**Leaf proteome of empty-vector control alfalfa (Medicago sativa) grown without stress [1-378 of 1512]**

Leaves were taken from two-month-old alfalfa plants carrying an empty transformation vector, grown from stem cuttings in a greenhouse at 22 °C. These plants are the transgenic control for a line that overexpresses microRNA156, a small RNA that represses SQUAMOSA promoter binding protein-like (SPL) transcription factors. Because the alfalfa genome was not available, proteins were identified against the related Medicago truncatula sequences.

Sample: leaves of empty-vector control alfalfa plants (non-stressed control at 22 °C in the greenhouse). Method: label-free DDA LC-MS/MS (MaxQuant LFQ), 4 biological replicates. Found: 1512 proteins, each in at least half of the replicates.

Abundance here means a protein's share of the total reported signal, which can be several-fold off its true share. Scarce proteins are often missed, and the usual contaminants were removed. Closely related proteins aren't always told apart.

- 25489329, Ribulose bisphosphate carboxylase/oxygenase activase, chloroplastic [6%]
- 11428618, Lipoxygenase [2.8%]
- MTR_4g051270, Ribulose bisphosphate carboxylase large chain [2.8%]
- MTR_7g021780, ATP synthase subunit beta, plastid [2.6%]
- psbB, Photosystem II CP47 reaction center protein [2.3%]
- 25493394, Chlorophyll a-b binding protein, chloroplastic [2.3%]
- 11421966, Phosphoglycerate kinase [2.3%]
- 25501656, 33 kDa subunit of oxygen evolving system of photosystem II [1.8%]
- 11437530, Glyceraldehyde-3-phosphate dehydrogenase [1.6%]
- MTR_0002s0420, Photosystem II D2 protein [1.6%]
- psbE, Cytochrome b559 subunit alpha [1.6%]
- 25499987, 16 kDa subunit of oxygen evolving system of photosystem II [1.5%]
- 11418744, Ferredoxin--NADP reductase, chloroplastic [1.4%]
- MTR_7g086300, 5-methyltetrahydropteroyltriglutamate--homocysteine S-methyltransferase [1.3%]
- 25495654, Elongation factor 1-alpha [1.2%]
- 11446905, Caffeic acid O-methyltransferase [1.2%]
- atpA, ATP synthase subunit alpha [1.1%]
- 11412336, Phosphoribulokinase [1%]
- 11407960, Glyceraldehyde-3-phosphate dehydrogenase [1%]
- 25496571, Chlorophyll a-b binding protein, chloroplastic [0.97%]
- MTR_2g070420, (S)-2-hydroxy-acid oxidase [0.95%]
- 25489617, Lipoxygenase [0.92%]
- 11438662, Photosystem I reaction center subunit II, chloroplastic [0.74%]
- 25494983, Chlorophyll a-b binding protein, chloroplastic [0.73%]
- 25490561, 23 kDa subunit of oxygen evolving system of photosystem II [0.7%]
- 11431140, Actin 2 [0.67%]
- 11422473, Chlorophyll a-b binding protein, chloroplastic [0.67%]
- 11437303, Aminomethyltransferase [0.65%]
- 11428425, Carbonic anhydrase [0.62%]
- GS2, Glutamine synthetase [0.61%]
- 25490307, Catalase [0.61%]
- 11421390, ribose-5-phosphate isomerase [0.59%]
- 25499389, phosphopyruvate hydratase [0.59%]
- 25490290, ATP-dependent zinc metalloprotease FTSH [0.56%]
- 11428156, Glyceraldehyde-3-phosphate dehydrogenase [0.54%]
- 25486640, S-adenosylmethionine synthase [0.54%]
- 25491473, Tubulin beta chain [0.54%]
- 25493413, ATP-dependent zinc metalloprotease FTSH protein [0.51%]
- 11430346, Chlorophyll a-b binding protein, chloroplastic [0.48%]
- 11445395, Fructose-bisphosphate aldolase [0.48%]
- 11405458, Serine hydroxymethyltransferase [0.46%]
- psbD, Photosystem II D2 protein [0.46%]
- 11432749, General regulatory factor 2 [0.46%]
- 11412641, Elongation factor Tu [0.45%]
- MTR_3g035600, Photosystem I P700 chlorophyll a apoprotein A1 [0.43%]
- 11434875, Chlorophyll a-b binding protein, chloroplastic [0.42%]
- 11414228, Papain family cysteine protease [0.41%]
- petA, Cytochrome f [0.4%]
- 25483153, Translation elongation factor EF-2 subunit [0.39%]
- 11407939, F0F1-type ATP synthase, delta subunit [0.38%]
- 11415278, Glycine cleavage system P protein [0.38%]
- 25502524, Malate dehydrogenase [0.38%]
- 25485440, ATP synthase subunit beta [0.38%]
- 11427739, plastoquinol--plastocyanin reductase [0.37%]
- 11408199, Sedoheptulose-1,7-bisphosphatase, chloroplastic [0.37%]
- 11441068, Glyceraldehyde-3-phosphate dehydrogenase [0.35%]
- 11429465, Germin-like protein [0.35%]
- 25485729, Glutathione S-transferase [0.35%]
- 25492495, Heat shock cognate 70 kDa protein [0.34%]
- 11437370, Putative L-ascorbate peroxidase [0.34%]
- 25484726, Peptidyl-prolyl cis-trans isomerase [0.34%]
- 25491171, V-type proton ATPase catalytic subunit A [0.33%]
- 11431141, Photosystem I reaction center subunit N, chloroplastic [0.31%]
- 25492621, Lipoxygenase [0.31%]
- MTR_4g112530, Extracellular calcium sensing receptor [0.3%]
- 11433850, 70 kDa heat shock protein [0.3%]
- 11441719, Peroxiredoxin Q, chloroplastic [0.3%]
- 25486501, Germin-like protein [0.3%]
- 25500504, Lipoxygenase [0.28%]
- 11424739, Phosphoglycerate kinase [0.26%]
- 11432745, Tubulin alpha chain [0.25%]
- MTR_2g023290, F-ATPase gamma subunit [0.25%]
- 25487627, Photosystem II Pbs27 protein [0.25%]
- MTR_0212s0040, ATP synthase subunit alpha, mitochondrial [0.24%]
- 25500270, 1-deoxy-D-xylulose-5-phosphate reductoisomerase [0.24%]
- 25492671, fructokinase [0.23%]
- MTR_2g096610, Histone H2A [0.23%]
- 25490199, Allergenic isoflavone reductase-like protein Bet protein [0.23%]
- 25491143, ATP-dependent Clp protease ATP-binding subunit [0.22%]
- 11431027, Thioredoxin-like protein [0.22%]
- 11416041, Aconitate hydratase [0.22%]
- 25485824, Histone H2B [0.22%]
- 25485635, Vacuolar proton pump subunit B [0.22%]
- 11405683, malate dehydrogenase [0.22%]
- 11405719, Peroxidase [0.22%]
- 11432951, ATPase, AAA-type, CDC48 protein [0.22%]
- 11436781, Glutaredoxin-dependent peroxiredoxin [0.21%]
- 11436321, NADP-dependent glyceraldehyde-3-phosphate dehydrogenase [0.21%]
- 11405314, Chlorophyll a-b binding protein, chloroplastic [0.21%]
- 11405827, 33 kDa subunit of oxygen evolving system of photosystem II [0.21%]
- MTR_1g052165, S-formylglutathione hydrolase [0.21%]
- 25492460, Histone H4 [0.21%]
- 25489024, Eukaryotic aspartyl protease family protein [0.2%]
- 11416588, ADP-ribosylation factor [0.2%]
- 11445571, Endoplasmin homolog [0.2%]
- 25482039, Putative chaperonin Cpn60/TCP-1 family, groEL-like apical domain, groEL-like equatorial [0.2%]
- 25500617, Starch synthase, chloroplastic/amyloplastic [0.2%]
- 25486575, Sucrose synthase [0.2%]
- 25485608, glycerate dehydrogenase [0.19%]
- 11412950, protein disulfide-isomerase [0.19%]
- 11405923, Putative Acid phosphatase [0.18%]
- 11424678, transketolase [0.18%]
- 25502230, Heat shock 70 kDa protein [0.18%]
- 25492419, RuBisCO large subunit-binding protein [0.18%]
- 25495273, Putative Band 7 domain-containing protein [0.18%]
- AHC2, Adenosylhomocysteinase [0.18%]
- 25497707, Oxygen-evolving complex/thylakoid lumenal 25.6 kDa protein [0.18%]
- 11426844, Plastocyanin [0.17%]
- 25489685, Protein disulfide-isomerase [0.17%]
- hpl1, 9/13 hydroperoxide lyase [0.17%]
- 11423533, Heat shock protein 81-2 [0.17%]
- 25498184, mitochondrial processing peptidase [0.17%]
- 11422014, Lipoxygenase [0.17%]
- 11421063, Ferritin [0.17%]
- 11412374, Malic enzyme [0.17%]
- 11429113, V-type proton ATPase subunit C [0.17%]
- AHC1, Adenosylhomocysteinase [0.16%]
- 11421324, Adenosine kinase [0.16%]
- 11410793, Cinnamoyl-CoA reductase-like protein [0.16%]
- 5333175, Photosystem II protein D1 [0.16%]
- 25499634, Putative NAD(P)-binding domain-containing protein [0.16%]
- MTR_4g071880, Fructose-bisphosphate aldolase [0.16%]
- 11406674, Chlorophyll a-b binding protein, chloroplastic [0.16%]
- 11422377, Outer plastidial membrane protein porin [0.15%]
- 25499388, Glutaredoxin-dependent peroxiredoxin [0.15%]
- 11440651, glucan endo-1,3-beta-D-glucosidase [0.15%]
- 25494464, Presequence protease [0.15%]
- 25490405, Chlorophyll a-b binding protein, chloroplastic [0.15%]
- 11416005, Ribulose bisphosphate carboxylase small subunit, chloroplastic [0.14%]
- 11426970, 40S ribosomal protein S7 [0.14%]
- 25484448, Malate dehydrogenase [0.14%]
- 11444422, RNA helicase [0.14%]
- 11415038, glutamate synthase (ferredoxin) [0.14%]
- 25488121, Translationally-controlled tumor protein homolog [0.14%]
- 11406940, Putative transaldolase [0.13%]
- 25484065, glutathione transferase [0.13%]
- 11439557, Cytosol aminopeptidase family protein [0.13%]
- 25484007, V-type proton ATPase subunit G [0.13%]
- 11411271, Clathrin heavy chain [0.13%]
- 11433048, Annexin [0.12%]
- 11444406, Peptidyl-prolyl cis-trans isomerase [0.12%]
- 25493149, Pollen Ole e I family allergen [0.12%]
- SEOc, Putative sieve element occlusion [0.11%]
- 11428040, Ferritin [0.11%]
- 11409437, Glutamate-glyoxylate aminotransferase [0.11%]
- 11440441, Rhodanese-like [0.11%]
- sucS1, Sucrose synthase [0.11%]
- 25498664, fructose-bisphosphatase [0.11%]
- 11446939, caffeoyl-CoA O-methyltransferase [0.11%]
- 11445796, Plasma membrane ATPase [0.11%]
- 11433292, Plastid fibrillin [0.11%]
- 25487887, Cytosolic triosephosphate isomerase [0.11%]
- 11425257, Pectin acetylesterase [0.11%]
- 25484169, Photosystem I reaction center subunit IV A [0.11%]
- 11436650, glycerophosphodiester phosphodiesterase [0.11%]
- 25484575, Granule-bound starch synthase 1, chloroplastic/amyloplastic [0.11%]
- 11434089, Ribonuclease [0.1%]
- 11424391, 14-3-3-like protein A [0.1%]
- 11408319, Tubulin alpha chain [0.1%]
- 11443341, Heat shock cognate 70 kDa protein [0.1%]
- 25490285, Multi-copper oxidase-like protein [0.1%]
- 11413693, phosphoglucomutase (alpha-D-glucose-1,6-bisphosphate-dependent) [0.1%]
- 25494273, ATP synthase subunit gamma, mitochondrial [0.1%]
- 25489243, Dehydroascorbate reductase [0.1%]
- 11414804, L-ascorbate peroxidase [0.1%]
- 11416751, Tyrosine phosphatase, putative [0.1%]
- MTR_4g087520, O-acetylserine (Thiol) lyase [0.1%]
- 11407139, adenylate kinase [0.099%]
- 25487782, General regulatory factor 2 [0.099%]
- 11435275, Cytoplasmic C-1-tetrahydrofolate synthase [0.096%]
- 25484054, 60S ribosomal L4-like protein [0.094%]
- 25497919, Polygalacturonase inhibitor [0.094%]
- 11417418, Uncharacterized protein [0.093%]
- 25498876, Fasciclin-like arabinogalactan protein [0.093%]
- MTR_8g098525, Puromycin-sensitive aminopeptidase [0.093%]
- 11435852, 2,3-bisphosphoglycerate-independent phosphoglycerate mutase [0.093%]
- 25486289, Photosystem I reaction center subunit III [0.093%]
- 11421675, caffeate O-methyltransferase [0.092%]
- 11442149, Ribulose bisphosphate carboxylase/oxygenase activase, chloroplastic [0.09%]
- 11439352, PAP fibrillin [0.089%]
- 11436178, ATP synthase [0.087%]
- 11436731, Rubredoxin family protein [0.087%]
- 25497623, 6-phosphogluconate dehydrogenase, decarboxylating [0.086%]
- 25488733, Glycoside hydrolase family 1 protein [0.086%]
- 11429745, Putative NAD(P)-binding domain-containing protein [0.086%]
- 11407264, phosphoenolpyruvate carboxylase [0.085%]
- MTR_7g110310, S-adenosylmethionine synthase [0.085%]
- 11440830, 40S ribosomal protein S14 [0.084%]
- 11440541, chitinase [0.083%]
- 11442099, UTP--glucose-1-phosphate uridylyltransferase [0.082%]
- psaC, Photosystem I iron-sulfur center [0.08%]
- 25494013, Endo-1,3-1,4-beta-D-glucanase-like protein [0.079%]
- 11416376, Succinate dehydrogenase [0.079%]
- 11439086, Tubulin beta chain [0.079%]
- 11405167, Large ribosomal subunit protein uL5c [0.079%]
- 25500762, DUF2996 family protein [0.079%]
- 11408216, Cofilin/actin-depolymerizing factor-like protein [0.078%]
- 11405919, Large ribosomal subunit protein bL9c [0.078%]
- 11415840, Serine hydroxymethyltransferase [0.077%]
- 25481947, Aspartate aminotransferase [0.076%]
- 11437433, Calreticulin [0.075%]
- 11422618, Guanosine nucleotide diphosphate dissociation inhibitor [0.075%]
- 25482213, CDSP32 protein (Drought-induced stress protein of 32 kDa) [0.075%]
- 11429725, Pyruvate kinase [0.075%]
- 11420865, Cytochrome b-c1 complex subunit 7 [0.074%]
- 25483862, monodehydroascorbate reductase (NADH) [0.074%]
- MTR_6g461650, ATP-dependent Clp protease [0.074%]
- 25479866, Eukaryotic aspartyl protease family protein [0.073%]
- 25491806, Patellin-like protein [0.073%]
- 25495180, peptidylprolyl isomerase [0.073%]
- 11427840, Glutamine synthetase [0.073%]
- 25495274, Porin/voltage-dependent anion-selective channel protein [0.07%]
- 25495304, Chlorophyll a-b binding protein, chloroplastic [0.07%]
- 11427442, Thioredoxin [0.07%]
- 11443580, Nascent polypeptide-associated complex subunit beta [0.07%]
- 11428527, Actin-related protein 4A [0.069%]
- 11417779, GroEL-like chaperone, ATPase [0.069%]
- 25500581, Chlorophyll a-b binding protein, chloroplastic [0.069%]
- MTR_3g008250, Prohibitin [0.068%]
- MTR_3g084030, Rhodanese/cell cycle control phosphatase superfamily protein [0.068%]
- 11408159, Photosystem I reaction center subunit XI, chloroplastic [0.067%]
- 25488186, DREPP plasma membrane protein [0.067%]
- 11443131, Glucose-1-phosphate adenylyltransferase [0.066%]
- 11429564, Ribosome-recycling factor, chloroplastic [0.065%]
- 25483522, Plastid lipid-associated protein [0.065%]
- 11420551, Plastid fibrillin [0.065%]
- 25485311, Tubulin alpha chain [0.065%]
- 11423681, Heat shock cognate 70 kDa protein [0.065%]
- MTR_7g034395, Putative 2-methylene-furan-3-one reductase [0.064%]
- 25493685, 31 kDa ribonucleoprotein [0.064%]
- 11417033, NAD(P)-binding rossmann-fold protein [0.064%]
- MTR_4g108800, ribulose-phosphate 3-epimerase [0.063%]
- 11437869, Pectinesterase [0.063%]
- 25499611, Pectinesterase [0.062%]
- 25484388, Putative nucleotide-binding alpha-beta plait domain-containing protein [0.062%]
- 11433372, Putative tetratricopeptide-like helical domain-containing protein [0.062%]
- 11436721, phosphoglycolate phosphatase [0.062%]
- 25494828, Fructose-bisphosphate aldolase [0.06%]
- 11412610, Ribulose bisphosphate carboxylase/oxygenase activase, chloroplastic [0.059%]
- 11439200, Photosystem II stability/assembly factor [0.059%]
- HPL3, 13-hydroperoxide lyase [0.059%]
- 11436552, Glucose-1-phosphate adenylyltransferase [0.059%]
- 11436362, D-glycerate 3-kinase [0.059%]
- MTR_4g013100, glyoxylate reductase (NADP(+)) [0.059%]
- 25480321, Glycoside hydrolase family 1 protein [0.059%]
- 11440629, 60S ribosomal protein L7 [0.059%]
- 25480916, Thylakoid lumenal 16.5 kDa protein [0.058%]
- 11412270, ATP-dependent Clp protease proteolytic subunit [0.058%]
- atpF, ATP synthase CF0 B subunit [0.057%]
- 11446052, Plant/F18G18-200 protein [0.057%]
- 11438262, 26S proteasome regulatory particle non-ATPase subunit 12 [0.057%]
- 11414879, Protein TOC75 [0.057%]
- 25502506, Plastocyanin-like domain protein [0.056%]
- MTR_3g045190, Late embryogenesis abundant protein [0.056%]
- 11418213, Transmembrane protein, putative [0.056%]
- 11419485, Regulatory particle triple-A ATPase [0.056%]
- MTR_8g010570, NADH dehydrogenase [ubiquinone] iron-sulfur protein [0.056%]
- 11439210, Nucleosome assembly protein [0.055%]
- 11424559, Elongation factor 1-beta [0.055%]
- 11433706, Fructose-bisphosphate aldolase [0.055%]
- 11421844, Aconitate hydratase [0.055%]
- 25496687, Glutamate decarboxylase [0.055%]
- 11446055, 26S proteasome regulatory particle triple-A ATPase protein [0.055%]
- 25495172, Formate dehydrogenase, mitochondrial [0.054%]
- 11415271, UDP-glucose 6-dehydrogenase [0.054%]
- 25494137, Dihydrolipoyl dehydrogenase [0.054%]
- 11407392, 60S ribosomal protein L27a-3 [0.054%]
- 25484645, GDP-D-mannose-3,5-epimerase [0.053%]
- 11436945, Cysteine synthase/L-3-cyanoalanine synthase [0.053%]
- 11406684, Dicarboxylate carrier protein [0.053%]
- 25498855, Alpha-galactosidase [0.053%]
- 11410310, NADH dehydrogenase [ubiquinone] iron-sulfur protein 1, mitochondrial [0.052%]
- His1, Histone H1 [0.052%]
- MTR_1g013680, GTP-binding elongation factor Tu family protein [0.052%]
- 25495847, 5-methyltetrahydropteroyltriglutamate--homocysteine S-methyltransferase [0.052%]
- 11439438, Putative peptidase Do [0.051%]
- 11426745, Protein TIC 55 [0.051%]
- 11446209, Cell wall hydroxyproline-rich glycoprotein [0.051%]
- 11442695, Large ribosomal subunit protein uL10c [0.051%]
- 25483546, 40S ribosomal protein S5-2 [0.051%]
- 25483109, acetyl-CoA C-acyltransferase [0.051%]
- 25485730, Cobalamin biosynthesis protein [0.05%]
- 25488609, 40S ribosomal protein S19-1 [0.05%]
- 25502229, Importin subunit beta-like protein [0.05%]
- 11428474, Peroxidase [0.05%]
- 11416800, Plastid transcriptionally active protein [0.05%]
- 25498196, peptidylprolyl isomerase [0.049%]
- 25501479, Alpha-glucan water dikinase [0.049%]
- 11419130, Photosystem II 22 kDa protein, chloroplastic [0.049%]
- 11442672, Galactose mutarotase-like [0.049%]
- 11433945, Fasciclin-like arabinogalactan protein [0.048%]
- TIL', Putative zeaxanthin epoxidase [0.048%]
- 25485759, Peptidyl-prolyl cis-trans isomerase [0.048%]
- 11414269, Monothiol glutaredoxin-S16 protein [0.047%]
- 11418216, Photosystem II reaction center PsbP family protein [0.047%]
- 11429816, Violaxanthin de-epoxidase [0.047%]
- 11433497, DUF7880 domain-containing protein [0.047%]
- 11414757, Protein disulfide-isomerase [0.047%]
- 11405549, Elongation factor G, chloroplastic [0.047%]
- MTR_4g076030, Uro-adherence factor A, putative [0.047%]
- 11412510, 40S ribosomal protein S28-1 [0.046%]
- 11435682, Glyoxysomal fatty acid beta-oxidation MFP-A protein [0.046%]
- 11422613, Cofilin/actin-depolymerizing factor-like protein [0.046%]
- 11425956, Isocitrate dehydrogenase [NADP] [0.046%]
- 25488389, Elongation factor 1-beta [0.045%]
- 11443322, 2-oxoglutarate dehydrogenase, mitochondrial [0.045%]
- 11408668, NAD(P)H dehydrogenase (quinone) [0.045%]
- 25493284, 26S proteasome regulatory particle triple-A ATPase protein [0.045%]
- 11445860, Serine hydroxymethyltransferase [0.045%]
- 25499807, glycine--tRNA ligase [0.045%]
- 11433065, signal-recognition-particle GTPase [0.044%]
- 11422693, Tubulin beta chain [0.044%]
- 25499636, Photosystem II reaction center PsbP family protein [0.044%]
- 25499615, Sucrose synthase [0.044%]
- 11434992, ATP synthase subunit delta [0.044%]
- 11427675, starch synthase [0.044%, seen in 3 of 4]
- 11434137, NAD-dependent isocitrate dehydrogenase [0.043%]
- 11411156, 40S ribosomal protein S15-4 [0.042%]
- 25497598, UDP-arabinopyranose mutase [0.042%]
- 25488009, 4-coumarate--CoA ligase [0.042%]
- 25493461, Caffeoyl-CoA 3-O-methyltransferase [0.042%]
- 25485421, D-3-phosphoglycerate dehydrogenase [0.041%]
- 11405976, Polyketide cyclase/dehydrase and lipid transporter [0.041%]
- 11408101, Phosphotransferase [0.041%]
- 25486106, Aluminum induced protein with YGL and LRDR motif protein [0.041%]
- 11424765, ACT domain-containing protein ACR [0.041%]
- 25499568, Small ribosomal subunit protein uS2 [0.04%]
- 25490591, glutathione transferase [0.04%]
- 11424137, Peroxidase [0.04%]
- 11405457, oligopeptidase A [0.04%]
- 11425184, Villin [0.04%]
- 11444531, DnaJ heat shock amino-terminal domain protein [0.04%]
- 11410239, small monomeric GTPase [0.039%]
- 11418347, Ketol-acid reductoisomerase [0.039%]
- 11442004, Photosystem I reaction center subunit VI [0.039%]
- 25489010, Small ubiquitin-related modifier [0.039%]
- 11424505, RNA helicase [0.039%]
- 11434383, D-3-phosphoglycerate dehydrogenase [0.039%]
- 11434469, 40S ribosomal S3-like protein [0.039%]
- 25487982, ACT domain-containing protein ACR [0.038%]
- 25499599, 60S ribosomal protein L18-3 [0.038%]
- 11426787, Ubiquitin-40S ribosomal protein S27a [0.038%]
- 25496103, Fructose-1,6-bisphosphatase, cytosolic [0.038%]
- 11432980, Glutathione peroxidase [0.038%]
- 11414689, Nascent polypeptide-associated complex subunit beta [0.037%]
- 25486862, Citrate synthase [0.037%]
- 25489165, Putative magnesium-protoporphyrin IX monomethyl ester (Oxidative) cyclase [0.037%]
- 11443478, Rhodanese/cell cycle control phosphatase superfamily protein [0.037%]
- 11432459, ATP synthase, F0 subunit B [0.037%]
- 11419944, 3-phosphoshikimate 1-carboxyvinyltransferase [0.037%]
- 11412992, Chaperone protein ClpB3 [0.036%]
- 25490224, 26S proteasome regulatory particle triple-A ATPase protein [0.036%]
- 25485590, Proteasome subunit alpha type [0.036%]
- 11426408, serine--tRNA ligase [0.036%]
- 11407145, Peroxidase [0.036%]
- 11430839, Photosystem I reaction center subunit IV A [0.036%]
- MTR_5g095820, Aicarft/IMPCHase bienzyme family protein [0.036%]
- 25501340, Putative 2-alkenal reductase (NAD(P)(+)) [0.035%]
- 11433783, T-complex protein 1 subunit epsilon [0.035%]
- 25492064, Photosystem II biogenesis protein [0.035%]
- 11420882, 14-3-3-like protein B [0.035%]
- 11432055, Fungal proteinase A, aspartic proteinase superfamily protein [0.035%]
- 11409419, glutathione transferase [0.035%]
- 25491536, Adenine nucleotide alpha hydrolase superfamily protein [0.035%]
- 11428006, Ribosomal protein S13P/S18e [0.034%]
- psbH, Photosystem II reaction center protein H [0.034%]
- 11430592, Probable N-acetyl-gamma-glutamyl-phosphate reductase, chloroplastic [0.034%]
- 25482170, 50S ribosomal protein L31 [0.034%]
- 25480527, Proteasome subunit alpha type [0.034%]
- 11433134, UDP-arabinopyranose mutase [0.034%]
- 11418459, NAD-dependent epimerase/dehydratase family protein [0.034%]
- 25485243, Thiamine thiazole synthase, chloroplastic [0.034%]
- 11436479, Putative HAD-like domain-containing protein [0.034%]
- 11422615, Import component Toc86/159, G and M domain protein [0.034%]
- 25499456, thioredoxin-dependent peroxiredoxin [0.033%]
- 25502143, 6-phosphogluconate dehydrogenase, decarboxylating [0.033%]
- IFR2, Isoflavone reductase [0.033%]
- ccd1, carotenoid 9,10-dioxygenase [0.032%]

The most abundant proteins are photosynthetic: Rubisco activase, the Rubisco large chain, photosystem II core and oxygen-evolving subunits, light-harvesting chlorophyll a-b binding proteins and Calvin cycle enzymes such as phosphoglycerate kinase, GAPDH and phosphoribulokinase. Photorespiratory enzymes, including glycolate oxidase, aminomethyltransferase and serine hydroxymethyltransferase, also rank high. Lipoxygenase is prominent, which is common in legume leaves.